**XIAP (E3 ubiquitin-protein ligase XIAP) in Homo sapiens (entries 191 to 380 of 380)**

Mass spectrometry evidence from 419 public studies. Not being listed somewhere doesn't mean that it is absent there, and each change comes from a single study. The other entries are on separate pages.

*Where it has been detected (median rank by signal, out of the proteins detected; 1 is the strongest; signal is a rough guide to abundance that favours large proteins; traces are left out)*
• glioma stem cells | #4700 of 8500 (2 studies, 4600 to 4700)
• lung tumor | #4100 of 6600 (2 studies, 4000 to 4300)
• liver metastasis | #4300 of 7000 (1 study)
• bronchial epithelial cells | #3800 of 5500 (1 study)
• SNU-C5 cells | #4500 of 8000 (1 study)
• medulloblastoma tumor | #4700 of 8300 (1 study)
• TEX cells | #4200 of 6800 (1 study)
• pericytes | #4100 of 6500 (1 study)
• COR-L24 cells | #4700 of 8500 (1 study)
• HEK293 Flp-In cells | #4700 of 8400 (1 study)
• SKOV3-IP1 cells | #4100 of 6300 (1 study)
• bronchial epithelial cells (Homo sapiens with Severe acute respiratory syndrome-related coronavirus) | #3800 of 5400 (1 study)
• liver spheroids | #4000 of 5900 (1 study)
• colon goblet cells | #4300 of 6800 (1 study)
• HepG2 cells | #4700 of 8200 (7 studies, 2100 to 6400)
• SEM cells | #4700 of 8100 (1 study)
• 293T cells (Homo sapiens with Severe acute respiratory syndrome coronavirus 2) | #4600 of 7600 (1 study)
• SK-MEL-147 cells | #4700 of 8000 (1 study)
• MV4-11 cells | #4800 of 8400 (2 studies, 4200 to 5400)
• Ishikawa cells | #4300 of 6800 (1 study)
• 293T cells | #4600 of 7600 (1 study)
• RCC4 cells | #4200 of 6300 (1 study)
• BJ-5ta cells | #4200 of 6400 (1 study)
• MCF10A cells | #4800 of 8400 (2 studies, 4200 to 5400)
• pericytes (Homo sapiens with Severe acute respiratory syndrome coronavirus 2) | #4300 of 6500 (1 study)
• pericytes (Homo sapiens with Human immunodeficiency virus 1 with Severe acute respiratory syndrome coronavirus 2) | #4300 of 6500 (1 study)
• SaOS-2 cells | #4400 of 7000 (1 study)
• umbilical vein endothelial cells | #4300 of 6500 (1 study)
• A431 cells | #4800 of 8000 (2 studies, 4100 to 5400)
• SW1990 cells | #4500 of 7000 (1 study)
• jejunal enterocytes | #4200 of 6200 (1 study)
• HFFF-TERT fibroblasts (Homo sapiens with human cytomegalovirus) | #4600 of 7300 (1 study)
• liver endothelial cells | #4900 of 8400 (1 study)
• medulloblastoma | #4700 of 7700 (2 studies, 4600 to 4900)
• colorectal tumor | #5400 of 10000 (1 study)
• DLD-1 cells | #5200 of 9300 (2 studies, 4800 to 5600)
• endothelial colony forming cells | #4900 of 8300 (1 study)
• HCT116 cells | #4600 of 7200 (11 studies, middle half 3600 to 4700)
• brain endothelial cells | #5000 of 8500 (1 study)
• Huh7 cells (Homo sapiens with Severe acute respiratory syndrome coronavirus 2) | #4700 of 7600 (1 study)
• lung endothelial cells | #5000 of 8500 (1 study)
• jejunal enteroids | #4500 of 6700 (1 study)
• iPSC-derived astrocytes (Homo sapiens with JC polyomavirus) | #4800 of 7600 (1 study)
• kidney endothelial cells | #5100 of 8500 (1 study)
• SH-SY5Y cells | #5300 of 9400 (4 studies, 4200 to 6100)
• brain | #4400 of 6300 (1 study)
• GSC456 glioblastoma stem cells | #4600 of 7000 (1 study)
• aortic endothelial cells | #5100 of 8600 (1 study)
• colorectal cancer organoids | #4400 of 6400 (1 study)
• iPSC-derived midbrain dopaminergic neurons | #4600 of 6800 (2 studies, 4300 to 4900)
• jejunal mucosa | #4500 of 6400 (1 study)
• cultured cancer cells | #5100 of 8300 (1 study)
• MelJuSo cells | #4600 of 6700 (1 study)
• blood outgrowth endothelial cells | #5100 of 8300 (1 study)
• TT cells | #5000 of 8100 (1 study)
• LP-1 cells | #5100 of 8100 (1 study)
• HUVEC | #5200 of 8500 (3 studies, 4400 to 6000)
• ovarian tumor | #5300 of 8900 (1 study)
• cardiac endothelial cells | #5200 of 8400 (1 study)
• colon organoids | #4900 of 7500 (1 study)
• U937 cells | #4700 of 6800 (2 studies, 4400 to 5000)
• skin organoid epidermis | #4800 of 7100 (1 study)
• LNCaP AI cells | #4700 of 6700 (1 study)
• retinal pigment epithelium | #4800 of 7100 (1 study)
• mobilized peripheral blood CD34+ cells | #5200 of 8300 (1 study)
• WM239A cells | #4900 of 7200 (1 study)
• BLM cells | #5100 of 7700 (1 study)
• metastatic pancreatic ductal adenocarcinoma tumor | #4800 of 7000 (1 study)
• pancreatic islets | #4800 of 6900 (1 study)
• MCF7 and T47D cells | #5000 of 7400 (1 study)
• OV231 cells | #5000 of 7200 (1 study)
• HMC3 cells | #5300 of 8100 (2 studies)
• iPSC-derived retinal pigment epithelium | #5200 of 7600 (1 study)
• leukemic stem/progenitor cells | #5300 of 7800 (1 study)
• MEL202 R625G-DEG cells | #5400 of 7900 (1 study)
• iPSC-derived macrophages | #5800 of 9100 (1 study)
• SW1463 cells | #5700 of 8600 (1 study)
• NCI-H660 cells | #5900 of 9500 (1 study)
• iPSC-derived neural cells | #5600 of 8300 (1 study)
• head and neck squamous cell carcinoma tumor | #5900 of 9200 (1 study)
• prefrontal cortex | #5900 of 8500 (1 study)
• Mast97 cells | #6000 of 8700 (1 study)
• Merkel cell carcinoma xenograft tumor (Homo sapiens with Mus musculus) | #6900 of 11000 (1 study)

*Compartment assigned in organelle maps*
• cytosol | U2OS cells, Flp-In 293 cells, HEK293 cells, SGBS preadipocytes, A549 cells

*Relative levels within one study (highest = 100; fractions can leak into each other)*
• BT-20 cells 100, MCF7 cells 78, MDA-MB-157 cells 76, CAL-51 cells 68, down to T47D cells 45
• HEK293T cells 100, RPE1 cells 70, HCT116 cells 67, U2OS cells 41
• HLE cells 100, HLF cells 82, SNU-182 cells 71, SNU-387 cells 59, down to Hep3B cells 27
• NCI-H1975 cells 100, SK-MEL-2 cells 81, A431 cells 74, MCF7 cells 71, down to Jurkat cells 34
• AsPC-1 cells 100, PANC-1 cells 65, Panc 10.05 cells 58, HPAC cells 42, down to SW1990 cells 14
• HLE cells 100, HLF cells 81, SNU-182 cells 71, SNU-387 cells 59, down to Hep3B cells 27

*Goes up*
• SARS-CoV-2 infection (24 h) vs mock — human Calu-3 cells — 1.3x (n=3)
• neoplastic parenchyma vs histologically healthy acinar parenchyma — microdissected parenchymal regions of pancreas from pancreatic ductal adenocarcinoma patients — 3.6x (n=9)
• FAM134A/B/C, TEX264 and CCPG1 quintuple knockout vs wild type — day-12 induced neurons derived from human H9 embryonic stem cells — 1.5x (n=3)
• iPSC 201B7 vs parental dermal fibroblasts — human induced pluripotent stem cells 201B7 vs human dermal fibroblasts HDF1388 in culture — 1.5x (n=3)
• chronic BRAF-inhibitor resistant vs parental, both DMSO-treated — human K029A melanoma cells — 1.7x (n=3)
• TGF-β1 (10 days) vs untreated — human MCF10A cells — 1.5x (n=2)
• 3T3-L1A-derived extracellular vesicles (2 µg/ml, 48 h) vs untreated — human MCF-7 breast cancer cells — 1.6x (n=9)
• long-term estrogen-deprived (LTED) vs parental, both serum-starved and unstimulated — human MCF7 breast cancer cells — 2x (n=3)
• long-term estrogen-deprived (LTED) cells in their own estrogen-free medium vs parental cells in normal medium — human MCF7 breast cancer cells — 2.6x (n=3)
• tamoxifen-resistant (TAMR) cells with 4-hydroxytamoxifen vs parental cells in normal medium — human MCF7 breast cancer cells — 1.9x (n=3)
• long-term estrogen deprivation vs parental regular medium — human MCF7 breast cancer cells — 2.4x (n=3)
• MDA-MB-231 triple-negative breast cancer cells vs non-tumorigenic MCF-10A cells — human MDA-MB-231 breast cancer cells vs human MCF-10A breast epithelial cells — 7.7x (n=9)
• radioresistant vs parental (radiosensitive) — human MDA-MB-231 triple-negative breast cancer cells — 1.8x (n=3)
• 48 h after enzymatic dissociation vs undissociated monolayer — human induced pluripotent stem cell-derived retinal pigment epithelium monolayers — 1.4x (n=3)
• 500 nM decitabine vs untreated — human SKOV3-IP1 ovarian cancer cells — 1.6x (n=3)
• reconditioning with whole blood vs decellularized — tissue-engineered human veins — 1.4x (n=15)

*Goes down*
• influenza A virus infection (18 h) vs mock — human A549 cells — 1.7x (n=3)
• prototypic OROV BeAn infection vs mock — brain organoids derived from human induced pluripotent stem cells — 2x (n=3)
• DZNep vs vehicle, mock-infected — primary normal human bronchial epithelial cells (NHBE) grown in culture — 1.5x (n=6)
• cortical organoids (BrainPhys medium) vs undifferentiated iPSCs — 10-week cortical organoids differentiated from human induced pluripotent stem cells vs human induced pluripotent stem cells (UCLiOO017-A-1 line) — 2.5x (n=3)
• covalent PIN1 inhibitor CL41 vs DMSO — cultured human cells — 1.4x (n=2)
• embryoid bodies vs iPSCs — embryoid bodies differentiated from human hi12 iPSCs vs human hi12 induced pluripotent stem cells — 1.3x (n=3)
• MVA infection (12 h) vs mock-infected — human HFFF-TERT telomerase-immortalised foreskin fibroblasts — 1.8x (n=2)
• miR-940 overexpression vs control pre-miR transfection — human HT-1080 fibrosarcoma cells — quantified only in control miR (n=4)
• MERS-CoV infection (24 h) vs mock — human Huh7 hepatoma cells — 1.3x (n=3)
• Ngn2-induced neurons (18 days) vs hiPSCs — human hiPSC-derived Ngn2-induced neurons vs human hiPSCs — 2.6x (n=2)
• day 2 vs day 0 of neuronal differentiation — H9 human embryonic stem cells differentiating into induced neurons by NGN2 induction — 1.9x (n=2)
• day 4 vs day 0 of neuronal differentiation — H9 human embryonic stem cells differentiating into induced neurons by NGN2 induction — 2x (n=2)
• day 6 vs day 0 of neuronal differentiation — H9 human embryonic stem cells differentiating into induced neurons by NGN2 induction — 2.1x (n=2)
• day 8 vs day 0 of neuronal differentiation — H9 human embryonic stem cells differentiating into induced neurons by NGN2 induction — 2.1x (n=2); this study has 2 more such comparisons
• day 7 of neuronal induction vs undifferentiated iPSCs — human iPSC-derived cells carrying doxycycline-inducible NGN2, cultured feeder-free — 1.9x (n=3)
• day 14 of neuronal induction vs undifferentiated iPSCs — human iPSC-derived cells carrying doxycycline-inducible NGN2, cultured feeder-free — 1.8x (n=3)
• day 3 of neuronal differentiation vs undifferentiated iPSCs — human KOLF2.1J iPSCs differentiated into neurons in culture — 2.1x (n=5)
• day 7 of neuronal differentiation vs undifferentiated iPSCs — human KOLF2.1J iPSCs differentiated into neurons in culture — 2.1x (n=5)
• day 14 of neuronal differentiation vs undifferentiated iPSCs — human KOLF2.1J iPSCs differentiated into neurons in culture — 2x (n=5)
• day 21 of neuronal differentiation vs undifferentiated iPSCs — human KOLF2.1J iPSCs differentiated into neurons in culture — 2x (n=5)
• HSV-1 (MOI 0.1, 5 days) vs mock infection — human iPSC-derived (KOLF2.1J) neurons differentiated for 21 days — 1.6x (n=3)
• HSV-1 (MOI 1, 5 days) vs mock infection — human iPSC-derived (KOLF2.1J) neurons differentiated for 21 days — 1.8x (n=3)
• day 7 of differentiation vs day 0 iPSCs — human Ff-I01 iPSCs differentiated into hepatocyte-like cells in 2D culture — 1.4x (n=3)
• day 9 of differentiation vs day 0 iPSCs — human Ff-I01 iPSCs differentiated into hepatocyte-like cells in 2D culture — 1.5x (n=3)
• day 11 of differentiation vs day 0 iPSCs — human Ff-I01 iPSCs differentiated into hepatocyte-like cells in 2D culture — 1.8x (n=3)
• day 13 of differentiation vs day 0 iPSCs — human Ff-I01 iPSCs differentiated into hepatocyte-like cells in 2D culture — 1.8x (n=3)
• imatinib-resistant ImR vs parental K562, both drug-free — human K562 chronic myeloid leukemia cells and their imatinib-resistant derivative ImR — 1.5x (n=4)
• hepatocellular carcinoma tumor vs adjacent non-tumor tissue — liver tissue from patients with hepatocellular carcinoma — 2.6x (n=124)
• compound T (48 h) vs DMSO — human LNCaP cells — 1.6x (n=3)
• PRLX-93936 (500 nM, 10 h) vs DMSO — human PANC-1 pancreatic cancer cells — 1.8x (n=3)
• day 8 vs day 0 of neuronal induction, 3D culture — human ReNcell neural stem cells differentiated into neurons — 1.4x (n=2)
• day 18 vs day 0 of neuronal induction, 3D culture — human ReNcell neural stem cells differentiated into neurons — 1.6x (n=2)
• palbociclib 6 days vs 2 days — human RPE1 cells arrested in G1 with palbociclib — 1.4x (n=3)
• MZ1-resistant vs parental — human SUM159 breast cancer cells — 1.5x (n=4)
• MVA infection (12 h) vs mock-infected (12 h) — PMA-differentiated human THP-1 macrophages — 1.3x (n=2)

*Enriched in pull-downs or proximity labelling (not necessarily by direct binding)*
• GST-Spike tail (1237-1273) pull-down vs GST alone — glutathione-Sepharose pull-downs from human 293T cell lysate — quantified only in Full tail (n=3)
• 3xFLAG-AMBRA1 pull-down vs 3xFLAG alone — anti-FLAG pull-downs from human BT-16 atypical teratoid rhabdoid tumor cells — quantified only in BT16 AMBRA1 (n=5)
• TurboID-KCNK3 pull-down vs YFP or empty-vector control — streptavidin pull-downs of biotinylated proteins from human cells expressing TurboID constructs — quantified only in TurboID-KCNK3 (n=4)
• UXT BioID vs EGFP BioID, starvation — streptavidin pull-downs of BioID-labelled proteins from human Flp-In T-REx 293 cells — 2x (n=3)
• TurboID-PARP7 pull-down vs parental cells without TurboID — streptavidin pull-downs of biotinylated proteins from human HAP1 cells — 9.9x (n=3)
• ubiquitin bait vs empty beads — affinity enrichments from human HEK293 cell extracts — quantified only in Ub (n=3)
• pS65-ubiquitin bait vs empty beads — affinity enrichments from human HEK293 cell extracts — quantified only in pUb (n=3)
• non-hydrolyzable pS65-ubiquitin bait vs empty beads — affinity enrichments from human HEK293 cell extracts — quantified only in nh-pUb (n=3)
• wild-type GCase pull-down vs empty vector control — anti-FLAG pull-downs from human Flp-In T-REx HEK293 cells inducibly expressing V5-FLAG-tagged GCase or empty vector — 10x (n=2)
• E326K GCase pull-down vs empty vector control — anti-FLAG pull-downs from human Flp-In T-REx HEK293 cells inducibly expressing V5-FLAG-tagged GCase or empty vector — 7x (n=2)
• L444P GCase pull-down vs empty vector control — anti-FLAG pull-downs from human Flp-In T-REx HEK293 cells inducibly expressing V5-FLAG-tagged GCase or empty vector — 3.5x (n=2)
• TurboID-CFTR WT pull-down vs non-transfected cells — streptavidin pull-downs of biotinylated proteins from human HEK293 cells — quantified only in TurboID-CFTR WT (n=4)
• wild-type GATAD1 pull-down vs non-induced control — anti-FLAG pull-downs from human Flp-In T-REx HEK-293 cells expressing BirA-FLAG-GATAD1 — 2.2x (n=3)
• GATAD1 S102A pull-down vs non-induced control — anti-FLAG pull-downs from human Flp-In T-REx HEK-293 cells expressing BirA-FLAG-GATAD1 — 2.1x (n=3)
• RIPK2-miniTurbo pull-down vs GFP-miniTurbo, both DMSO — streptavidin pull-downs of miniTurbo proximity labelling in human Flp-In T-REx 293 cells — 12x (n=3)
• HA-miniTurboID-DPP9 S730A pull-down vs cells without bait, both with thapsigargin — streptavidin pull-downs of biotinylated proteins from human HEK293 DPP9 knockout Flp-In T-REx cells — quantified only in mTB-DPP9 S730A bait (n=2)
• TurboID-TMEM192 vs cytosolic TurboID-NES, both after starvation and replenishment — streptavidin pull-downs of biotinylated proteins from human Flp-In T-REx 293 cells expressing TurboID fusions — 2.9x (n=3)
• 1 uM Rabazi probe vs 1 uM rabeprazole without azide — probe-labelling pull-downs from human HEK293 MSR cells — 2.6x (n=3)
• 10 uM Rabazi probe vs 10 uM rabeprazole without azide — probe-labelling pull-downs from human HEK293 MSR cells — 4.4x (n=3)
• anti-FLAG pull-down of 3xFLAG-RIPK2 vs IgG control pull-down — immunoprecipitates from RIPK2-knockout human HEK293T cells transfected with RIPK2 constructs — quantified only in RIPK2-FLAG (n=4)
• anti-FLAG pull-down of cytoplasmic (NES) 3xFLAG-RIPK2 vs IgG control pull-down — immunoprecipitates from RIPK2-knockout human HEK293T cells transfected with RIPK2 constructs — quantified only in NES RIPK2-FLAG (n=4)
• ubiquitin pull-down vs empty beads — Strep-Tactin pull-downs from human HEK293T cell lysate — quantified only in ubiquitin (n=3)
• organic solvent extraction of cross-linked nucleic acid-protein complexes vs total cell lysate — human 293T cells — 5.5x (n=3)
• Strep-tagged ubiquitin pull-down vs empty beads — Strep-Tactin pull-downs from human HEK293T whole cell extract — 140x (n=3)
• PSMC2-BirA* pull-down vs BirA* alone — streptavidin pull-downs from human HEK293T (Flp-In T-REx 293) cells with tetracycline-induced expression of the biotin ligase BirA*, grown with biotin — 3.8x (n=4)
• anti-GFP vs anti-IgG pull-down, cells expressing GFP — immunoprecipitates from human HEK293T cells — quantified only in anti-GFP, GFP (n=3)
• TurboID::SQSTM1 pull-down vs TurboID alone — streptavidin pull-downs of biotinylated proteins from human HEK-293T cells transduced with lentiviral constructs — 7.5x (n=4)
• AIFM1-HA pull-down vs mock — anti-HA pull-downs from human HEK293T AIFM1 knockout cells — quantified only in AIFM1-HA (n=4)
• PRICKLE2 miniTurboID vs miniTurboID alone — streptavidin pull-downs of biotinylated proteins from human HEK293 T-REx cells expressing miniTurboID-V5 — 4.4x (n=5)
• PRICKLE3 miniTurboID vs miniTurboID alone — streptavidin pull-downs of biotinylated proteins from human HEK293 T-REx cells expressing miniTurboID-V5 — 3.2x (n=5)
• myc-BirA*-TLE3 proximity labelling vs myc-BirA* alone — streptavidin pull-downs from human U2OS cells expressing myc-BirA* constructs — 2.2x (n=2)

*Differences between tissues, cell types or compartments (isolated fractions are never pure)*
• nucleus vs cytosol, resting cells — Homo sapiens CD4+ T cells — 3.9x lower (n=3)
• membrane/organelle fraction vs cytosol, resting cells — Homo sapiens CD4+ T cells — 2.7x lower (n=3)
• foreskin fibroblasts vs HS980 embryonic stem cells — Homo sapiens — 1.4x lower (n=3)
• nuclear fraction vs cytoplasmic fraction — Homo sapiens HEK293F cells — 1.7x higher (n=4)
• HepG2 cells vs PH5CH hepatocytes — Homo sapiens — 1.8x lower (n=3)
• HLE cells vs PH5CH hepatocytes — Homo sapiens — 1.8x higher (n=3)
• KURAMOCHI vs OVSAHO cells — Homo sapiens — 2x lower (n=6)

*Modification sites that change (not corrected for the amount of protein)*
• S406 phosphorylation (P98170): 10% serum (10 min) vs untreated — human BT-474 cells — 1.8x lower (n=4)
• S406 phosphorylation (P98170): 10% serum (10 min) vs untreated — human cardiac myocytes (HCM) in culture — 3.5x lower (n=4)
• S406 phosphorylation (P98170): 10% serum (10 min) vs untreated — human DLD-1 cells — 2.9x lower (n=4)
• S406 phosphorylation (P98170): 10% serum (10 min) vs untreated — human ML-1 cells — 2.4x lower (n=4)
• S406 phosphorylation (P98170): TNF (3 h) vs DMSO vehicle — human U937 cells (control clones) — 5.8x higher (n=7)
• S427 phosphorylation (P98170): DYRK1A(WT)-SFB overexpression vs parental — human RPE-1 retinal pigment epithelial cells — 2.4x lower (n=4)
• S427 phosphorylation (P98170): kinase-dead DYRK1A(K188R)-SFB vs wild-type DYRK1A-SFB overexpression — human RPE-1 retinal pigment epithelial cells — 1.7x higher (n=4)
• S5 phosphorylation (P98170): okadaic acid vs untreated — human retinal pigment epithelial cells — 3.2x higher (n=3)
• T11 phosphorylation (P98170): 10% serum (10 min) vs untreated — human cardiac myocytes (HCM) in culture — 6.7x higher (n=4)
• T2 phosphorylation (P98170): okadaic acid vs untreated — human retinal pigment epithelial cells — 3x higher (n=3)
• Y120 phosphorylation (P98170): imatinib vs untreated in K562 — human K562 chronic myeloid leukemia cells and their imatinib-resistant derivative ImR — 2.1x higher (n=4)